== Polar metabolites in interstitial fluid of mouse pancreatic ductal adenocarcinoma growing in the pancreas ==

Interstitial fluid was isolated by gentle centrifugation from mouse pancreatic ductal adenocarcinomas growing in the pancreas. The aim was to measure the nutrients actually available to tumor cells. Absolute concentrations were obtained by HILIC LC-MS in positive ion mode using external chemical standards and isotope-labelled internal standards.

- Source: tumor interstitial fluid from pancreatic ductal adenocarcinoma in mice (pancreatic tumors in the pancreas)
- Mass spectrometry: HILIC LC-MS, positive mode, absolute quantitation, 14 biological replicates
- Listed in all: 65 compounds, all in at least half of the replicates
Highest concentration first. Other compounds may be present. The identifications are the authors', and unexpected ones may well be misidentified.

- Alanine
- Glycine
- Glutamine
- Phosphocreatine
- Threonine
- Leucine
- Ornithine
- Glycerol 3-phosphate
- Choline
- Phosphocholine
- Serine
- Lysine
- Valine
- Glutathione disulfide
- Proline
- Betaine
- Glycerophosphocholine
- Hypoxanthine
- Isoleucine
- Histidine
- Asparagine
- Phenylalanine
- Methionine
- Citrulline
- Hypotaurine
- Tyrosine
- UMP
- Carnitine
- Inosine
- Nicotinamide
- Cystine
- Tryptophan
- CAR 2:0
- beta-Alanine
- Aminoadipic acid
- CMP
- Creatinine
- Cytidine
- CDP-choline
- Guanidoacetic acid  detected in 13 of 14
- Glutathione
- N-Acetylaspartic acid
- GABA
- Fructose 1,6-bisphosphate  detected in 12 of 14
- Sarcosine
- IMP
- Pipecolic acid
- Picolinic acid  detected in 8 of 14
- Cystathionine
- Pantothenic acid
- Methionine sulfoxide
- Dimethylarginine
- Riboflavin
- Phosphoserine  detected in 10 of 14
- dATP  detected in 8 of 14
- Indolelactic acid  detected in 9 of 14
- Carnosine  detected in 12 of 14
- Deoxycytidine
- N-Acetylglutamic acid
- N6-Acetyllysine
- Biotin
- Kynurenine
- S-Adenosylhomocysteine
- Coenzyme A  detected in 7 of 14
- gamma-Glutamylalanine  detected in 7 of 14

Alanine, glycine and glutamine are the most abundant metabolites. Arginine is very low, while ornithine and citrulline are readily measured. This fits arginine being consumed in the pancreatic tumor microenvironment.